AP-1 complex subunit gamma (AP1G1), Gallus gallus

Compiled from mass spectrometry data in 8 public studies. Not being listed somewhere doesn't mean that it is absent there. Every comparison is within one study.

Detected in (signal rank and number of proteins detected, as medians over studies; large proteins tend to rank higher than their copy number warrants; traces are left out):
bursa of Fabricius (Gallus gallus with Reticuloendotheliosis virus)	no. 520 of 5600 (1 study)
chondrogenic micromass culture	no. 650 of 5900 (1 study)
brain	no. 860 of 6300 (1 study)
DT40 cells	no. 870 of 5100 (2 studies, 530 to 1200)
midbrain	no. 1400 of 5800 (1 study)
liver	no. 1500 of 5300 (1 study)
embryonic fibroblasts	no. 1100 of 2300 (1 study)